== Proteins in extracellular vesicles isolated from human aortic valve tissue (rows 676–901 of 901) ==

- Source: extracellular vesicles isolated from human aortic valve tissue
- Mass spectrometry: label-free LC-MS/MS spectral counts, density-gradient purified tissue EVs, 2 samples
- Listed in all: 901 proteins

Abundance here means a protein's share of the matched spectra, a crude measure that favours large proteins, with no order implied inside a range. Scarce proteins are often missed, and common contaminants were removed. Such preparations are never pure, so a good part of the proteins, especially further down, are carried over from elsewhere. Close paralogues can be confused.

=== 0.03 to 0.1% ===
{"symbol": "ACTR1B", "name": "Beta-centractin"}
{"symbol": "ADH5", "name": "Alcohol dehydrogenase class-3"}
{"symbol": "ALDH9A1", "name": "4-trimethylaminobutyraldehyde dehydrogenase"}
{"symbol": "BCAP31", "name": "B-cell receptor-associated protein 31"}
{"symbol": "C1QC", "name": "Complement C1q subcomponent subunit C"}
{"symbol": "C4BPA", "name": "C4b-binding protein alpha chain"}
{"symbol": "CD99", "name": "CD99 antigen"}
{"symbol": "EFR3A", "name": "Protein EFR3 homolog A"}
{"symbol": "GNAO1", "name": "Guanine nucleotide-binding protein G(o) subunit alpha"}
{"symbol": "GNB2", "name": "Guanine nucleotide-binding protein G(I)/G(S)/G(T) subunit beta-2"}
{"symbol": "H1-2", "name": "Histone H1.2"}
{"symbol": "HADHB", "name": "Trifunctional enzyme subunit beta, mitochondrial"}
{"symbol": "KIF5B", "name": "Kinesin-1 heavy chain"}
{"symbol": "NAP1L4", "name": "Nucleosome assembly protein 1-like 4"}
{"symbol": "PI4K2A", "name": "Phosphatidylinositol 4-kinase type 2-alpha"}
{"symbol": "PSMA4", "name": "Proteasome subunit alpha type-4"}
{"symbol": "RSU1", "name": "Ras suppressor protein 1"}
{"symbol": "SEPTIN8", "name": "Septin-8"}
{"symbol": "SLC1A4", "name": "Neutral amino acid transporter A"}

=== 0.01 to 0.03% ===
{"symbol": "AARS1", "name": "Alanine--tRNA ligase, cytoplasmic"}
{"symbol": "ABCC1", "name": "Multidrug resistance-associated protein 1"}
{"symbol": "ABI3BP", "name": "Target of Nesh-SH3"}
{"symbol": "ACO1", "name": "Cytoplasmic aconitate hydratase"}
{"symbol": "ACO2", "name": "Aconitate hydratase, mitochondrial"}
{"symbol": "ADA", "name": "Adenosine deaminase"}
{"symbol": "ADIRF", "name": "Adipogenesis regulatory factor"}
{"symbol": "AKR7A2", "name": "Aflatoxin B1 aldehyde reductase member 2"}
{"symbol": "ALAD", "name": "Delta-aminolevulinic acid dehydratase"}
{"symbol": "ALDH16A1", "name": "Aldehyde dehydrogenase family 16 member A1"}
{"symbol": "ALDH1A2", "name": "Retinal dehydrogenase 2"}
{"symbol": "ALDH1L1", "name": "Cytosolic 10-formyltetrahydrofolate dehydrogenase"}
{"symbol": "ALDH6A1", "name": "Methylmalonate-semialdehyde/malonate-semialdehyde dehydrogenase [acylating], mitochondrial"}
{"symbol": "ANO6", "name": "Anoctamin-6"}
{"symbol": "ANTXR1", "name": "Anthrax toxin receptor 1"}
{"symbol": "AP2A2", "name": "AP-2 complex subunit alpha-2"}
{"symbol": "AP2B1", "name": "AP-2 complex subunit beta"}
{"symbol": "APOA2", "name": "Apolipoprotein A-II"}
{"symbol": "APOC2", "name": "Apolipoprotein C-II"}
{"symbol": "APOL2", "name": "Apolipoprotein L2"}
{"symbol": "ARSA", "name": "Arylsulfatase A"}
{"symbol": "ASAH1", "name": "Acid ceramidase"}
{"symbol": "ATL3", "name": "Atlastin-3"}
{"symbol": "ATP1A2", "name": "Sodium/potassium-transporting ATPase subunit alpha-2"}
{"symbol": "ATP2B1", "name": "Plasma membrane calcium-transporting ATPase 1"}
{"symbol": "ATP6V1G1", "name": "V-type proton ATPase subunit G 1"}
{"symbol": "AZGP1", "name": "Zinc-alpha-2-glycoprotein"}
{"symbol": "AZU1", "name": "Azurocidin"}
{"symbol": "C1R", "name": "Complement C1r subcomponent"}
{"symbol": "C4B", "name": "Complement C4-B"}
{"symbol": "CALHM5", "name": "Calcium homeostasis modulator protein 5"}
{"symbol": "CAPN5", "name": "Calpain-5"}
{"symbol": "CCT3", "name": "T-complex protein 1 subunit gamma"}
{"symbol": "CD163", "name": "Scavenger receptor cysteine-rich type 1 protein M130"}
{"symbol": "CD47", "name": "Leukocyte surface antigen CD47"}
{"symbol": "CD82", "name": "CD82 antigen"}
{"symbol": "CDC42EP4", "name": "Cdc42 effector protein 4"}
{"symbol": "CDH1", "name": "Cadherin-1"}
{"symbol": "CDIPT", "name": "CDP-diacylglycerol--inositol 3-phosphatidyltransferase"}
{"symbol": "CEACAM6", "name": "Cell adhesion molecule CEACAM6"}
{"symbol": "CEACAM8", "name": "Cell adhesion molecule CEACAM8"}
{"symbol": "CILP", "name": "Cartilage intermediate layer protein 1"}
{"symbol": "CLPTM1", "name": "Putative lipid scramblase CLPTM1"}
{"symbol": "CMTM6", "name": "CKLF-like MARVEL transmembrane domain-containing protein 6"}
{"symbol": "CNN3", "name": "Calponin-3"}
{"symbol": "COLEC12", "name": "Collectin-12"}
{"symbol": "COPB2", "name": "Coatomer subunit beta'"}
{"symbol": "CORO1C", "name": "Coronin-1C"}
{"symbol": "CPM", "name": "Carboxypeptidase M"}
{"symbol": "CPNE2", "name": "Copine-2"}
{"symbol": "CRP", "name": "C-reactive protein"}
{"symbol": "CSRP1", "name": "Cysteine and glycine-rich protein 1"}
{"symbol": "CTSZ", "name": "Cathepsin Z"}
{"symbol": "CYP20A1", "name": "Cytochrome P450 20A1"}
{"symbol": "DCTN1", "name": "Dynactin subunit 1"}
{"symbol": "DDR2", "name": "Discoidin domain-containing receptor 2"}
{"symbol": "DLG1", "name": "Disks large homolog 1"}
{"symbol": "EEF1D", "name": "Elongation factor 1-delta"}
{"symbol": "EEF1G", "name": "Elongation factor 1-gamma"}
{"symbol": "EHD3", "name": "EH domain-containing protein 3"}
{"symbol": "EIF3B", "name": "Eukaryotic translation initiation factor 3 subunit B"}
{"symbol": "EIF3I", "name": "Eukaryotic translation initiation factor 3 subunit I"}
{"symbol": "EIF3L", "name": "Eukaryotic translation initiation factor 3 subunit L"}
{"symbol": "EIF5A", "name": "Eukaryotic translation initiation factor 5A-1"}
{"symbol": "EMILIN1", "name": "EMILIN-1"}
{"symbol": "EPB41L3", "name": "Band 4.1-like protein 3"}
{"symbol": "EPRS1", "name": "Bifunctional glutamate/proline--tRNA ligase"}
{"symbol": "EVI2B", "name": "Protein EVI2B"}
{"symbol": "FABP3", "name": "Fatty acid-binding protein, heart"}
{"symbol": "FABP4", "name": "Fatty acid-binding protein, adipocyte"}
{"symbol": "FAH", "name": "Fumarylacetoacetase"}
{"symbol": "FBLN5", "name": "Fibulin-5"}
{"symbol": "FCER1G", "name": "High affinity immunoglobulin epsilon receptor subunit gamma"}
{"symbol": "FLII", "name": "Protein flightless-1 homolog"}
{"symbol": "GALNT2", "name": "Polypeptide N-acetylgalactosaminyltransferase 2"}
{"symbol": "GLB1", "name": "Beta-galactosidase"}
{"symbol": "GMPPA", "name": "Mannose-1-phosphate guanylyltransferase regulatory subunit alpha"}
{"symbol": "GNAI3", "name": "Guanine nucleotide-binding protein G(i) subunit alpha-3"}
{"symbol": "GOLM2", "name": "Protein GOLM2"}
{"symbol": "GP1BA", "name": "Platelet glycoprotein Ib alpha chain"}
{"symbol": "GP1BB", "name": "Platelet glycoprotein Ib beta chain"}
{"symbol": "GPD1", "name": "Glycerol-3-phosphate dehydrogenase [NAD(+)], cytoplasmic"}
{"symbol": "GPR107", "name": "Protein GPR107"}
{"symbol": "GRB2", "name": "Growth factor receptor-bound protein 2"}
{"symbol": "GRHPR", "name": "Glyoxylate reductase/hydroxypyruvate reductase"}
{"symbol": "GSTM3", "name": "Glutathione S-transferase Mu 3"}
{"symbol": "GSTO1", "name": "Glutathione S-transferase omega-1"}
{"symbol": "HARS1", "name": "Histidine--tRNA ligase, cytoplasmic"}
{"symbol": "HDLBP", "name": "Vigilin"}
{"symbol": "HEBP1", "name": "Heme-binding protein 1"}
{"symbol": "HLA-C", "name": "HLA class I histocompatibility antigen, C alpha chain"}
{"symbol": "HNMT", "name": "Histamine N-methyltransferase"}
{"symbol": "HSD17B11", "name": "Estradiol 17-beta-dehydrogenase 11"}
{"symbol": "HSPA2", "name": "Heat shock-related 70 kDa protein 2"}
{"symbol": "IFITM3", "name": "Interferon-induced transmembrane protein 3"}
{"symbol": "IKBIP", "name": "Inhibitor of nuclear factor kappa-B kinase-interacting protein"}
{"symbol": "IMPA1", "name": "Inositol monophosphatase 1"}
{"symbol": "IST1", "name": "IST1 homolog"}
{"symbol": "ITGA8", "name": "Integrin alpha-8"}
{"symbol": "ITGB4", "name": "Integrin beta-4"}
{"symbol": "ITIH3", "name": "Inter-alpha-trypsin inhibitor heavy chain H3"}
{"symbol": "LAMTOR4", "name": "Ragulator complex protein LAMTOR4"}
{"symbol": "LPA", "name": "Apolipoprotein(a)"}
{"symbol": "LPAR1", "name": "Lysophosphatidic acid receptor 1"}
{"symbol": "LRG1", "name": "Leucine-rich alpha-2-glycoprotein"}
{"symbol": "LTBP2", "name": "Latent-transforming growth factor beta-binding protein 2"}
{"symbol": "LXN", "name": "Latexin"}
{"symbol": "MAN2B1", "name": "Lysosomal alpha-mannosidase"}
{"symbol": "MAOA", "name": "Amine oxidase [flavin-containing] A"}
{"symbol": "MAPK1", "name": "Mitogen-activated protein kinase 1"}
{"symbol": "MGAM", "name": "Maltase-glucoamylase"}
{"symbol": "MMP9", "name": "Matrix metalloproteinase-9"}
{"symbol": "MTPN", "name": "Myotrophin"}
{"symbol": "MXRA7", "name": "Matrix-remodeling-associated protein 7"}
{"symbol": "MYDGF", "name": "Myeloid-derived growth factor"}
{"symbol": "MYO1B", "name": "Unconventional myosin-Ib"}
{"symbol": "NAP1L1", "name": "Nucleosome assembly protein 1-like 1"}
{"symbol": "NES", "name": "Nestin"}
{"symbol": "NIT2", "name": "Omega-amidase NIT2"}
{"symbol": "NLGN4X", "name": "Neuroligin-4, X-linked"}
{"symbol": "NME1", "name": "Nucleoside diphosphate kinase A"}
{"symbol": "NPM1", "name": "Nucleophosmin"}
{"symbol": "NUDT5", "name": "ADP-sugar pyrophosphatase"}
{"symbol": "OPTN", "name": "Optineurin"}
{"symbol": "PA2G4", "name": "Proliferation-associated protein 2G4"}
{"symbol": "PABPC1", "name": "Polyadenylate-binding protein 1"}
{"symbol": "PACSIN2", "name": "Protein kinase C and casein kinase substrate in neurons protein 2"}
{"symbol": "PALS2", "name": "Protein PALS2"}
{"symbol": "PDAP1", "name": "28 kDa heat- and acid-stable phosphoprotein"}
{"symbol": "PDGFRA", "name": "Platelet-derived growth factor receptor alpha"}
{"symbol": "PDXK", "name": "Pyridoxal kinase"}
{"symbol": "PHGDH", "name": "D-3-phosphoglycerate dehydrogenase"}
{"symbol": "PLEK", "name": "Pleckstrin"}
{"symbol": "PLEKHO2", "name": "Pleckstrin homology domain-containing family O member 2"}
{"symbol": "PLIN3", "name": "Perilipin-3"}
{"symbol": "PLPP3", "name": "Phospholipid phosphatase 3"}
{"symbol": "PLXNA2", "name": "Plexin-A2"}
{"symbol": "PMVK", "name": "Phosphomevalonate kinase"}
{"symbol": "PODXL", "name": "Podocalyxin"}
{"symbol": "PON2", "name": "Serum paraoxonase/arylesterase 2"}
{"symbol": "PPA1", "name": "Inorganic pyrophosphatase"}
{"symbol": "PRAF2", "name": "PRA1 family protein 2"}
{"symbol": "PRDX3", "name": "Thioredoxin-dependent peroxide reductase, mitochondrial"}
{"symbol": "PRDX5", "name": "Peroxiredoxin-5, mitochondrial"}
{"symbol": "PRKAR2A", "name": "cAMP-dependent protein kinase type II-alpha regulatory subunit"}
{"symbol": "PRSS23", "name": "Serine protease 23"}
{"symbol": "PRXL2A", "name": "Peroxiredoxin-like 2A"}
{"symbol": "PSMA2", "name": "Proteasome subunit alpha type-2"}
{"symbol": "PSMA7", "name": "Proteasome subunit alpha type-7"}
{"symbol": "PSMB4", "name": "Proteasome subunit beta type-4"}
{"symbol": "PSMB6", "name": "Proteasome subunit beta type-6"}
{"symbol": "PSMC6", "name": "26S proteasome regulatory subunit 10B"}
{"symbol": "RAB13", "name": "Ras-related protein Rab-13"}
{"symbol": "RAB9A", "name": "Ras-related protein Rab-9A"}
{"symbol": "RGS19", "name": "Regulator of G-protein signaling 19"}
{"symbol": "RNH1", "name": "Ribonuclease inhibitor"}
{"symbol": "RNPEP", "name": "Aminopeptidase B"}
{"symbol": "RPL13", "name": "Large ribosomal subunit protein eL13"}
{"symbol": "RPL18", "name": "Large ribosomal subunit protein eL18"}
{"symbol": "RPL3", "name": "Large ribosomal subunit protein uL3"}
{"symbol": "RPL31", "name": "Large ribosomal subunit protein eL31"}
{"symbol": "RPLP2", "name": "Large ribosomal subunit protein P2"}
{"symbol": "RPS19", "name": "Small ribosomal subunit protein eS19"}
{"symbol": "RPS21", "name": "Small ribosomal subunit protein eS21"}
{"symbol": "RPS28", "name": "Small ribosomal subunit protein eS28"}
{"symbol": "RPS4X", "name": "Small ribosomal subunit protein eS4, X isoform"}
{"symbol": "S1PR2", "name": "Sphingosine 1-phosphate receptor 2"}
{"symbol": "SAMHD1", "name": "Deoxynucleoside triphosphate triphosphohydrolase SAMHD1"}
{"symbol": "SAR1A", "name": "Small COPII coat GTPase SAR1A"}
{"symbol": "SCP2", "name": "Sterol carrier protein 2"}
{"symbol": "SDC2", "name": "Syndecan-2"}
{"symbol": "SGCB", "name": "Beta-sarcoglycan"}
{"symbol": "SKP1", "name": "S-phase kinase-associated protein 1"}
{"symbol": "SLC29A1", "name": "Equilibrative nucleoside transporter 1"}
{"symbol": "SLC2A14", "name": "Solute carrier family 2, facilitated glucose transporter member 14"}
{"symbol": "SNTB2", "name": "Beta-2-syntrophin"}
{"symbol": "SNX2", "name": "Sorting nexin-2"}
{"symbol": "SNX3", "name": "Sorting nexin-3"}
{"symbol": "SNX9", "name": "Sorting nexin-9"}
{"symbol": "SORT1", "name": "Sortilin"}
{"symbol": "SPAG9", "name": "C-Jun-amino-terminal kinase-interacting protein 4"}
{"symbol": "SPR", "name": "Sepiapterin reductase"}
{"symbol": "SQSTM1", "name": "Sequestosome-1"}
{"symbol": "ST13P4", "name": "Putative protein FAM10A4"}
{"symbol": "STAM2", "name": "Signal transducing adapter molecule 2"}
{"symbol": "STAT1", "name": "Signal transducer and activator of transcription 1-alpha/beta"}
{"symbol": "STIP1", "name": "Stress-induced-phosphoprotein 1"}
{"symbol": "STRAP", "name": "Serine-threonine kinase receptor-associated protein"}
{"symbol": "STXBP2", "name": "Syntaxin-binding protein 2"}
{"symbol": "SYNCRIP", "name": "Heterogeneous nuclear ribonucleoprotein Q"}
{"symbol": "TBCA", "name": "Tubulin-specific chaperone A"}
{"symbol": "TFG", "name": "Protein TFG"}
{"symbol": "THY1", "name": "Thy-1 membrane glycoprotein"}
{"symbol": "TM9SF2", "name": "Transmembrane 9 superfamily member 2"}
{"symbol": "TNIK", "name": "TRAF2 and NCK-interacting protein kinase"}
{"symbol": "TNS1", "name": "Tensin-1"}
{"symbol": "TOLLIP", "name": "Toll-interacting protein"}
{"symbol": "TPPP3", "name": "Tubulin polymerization-promoting protein family member 3"}
{"symbol": "TUBA4A", "name": "Tubulin alpha-4A chain"}
{"symbol": "TWF1", "name": "Twinfilin-1"}
{"symbol": "UCHL1", "name": "Ubiquitin carboxyl-terminal hydrolase isozyme L1"}
{"symbol": "USO1", "name": "General vesicular transport factor p115"}
{"symbol": "USP14", "name": "Ubiquitin carboxyl-terminal hydrolase 14"}
{"symbol": "USP5", "name": "Ubiquitin carboxyl-terminal hydrolase 5"}
{"symbol": "VASN", "name": "Vasorin"}
{"symbol": "VDAC2", "name": "Non-selective voltage-gated ion channel VDAC2"}
{"symbol": "XPNPEP1", "name": "Xaa-Pro aminopeptidase 1"}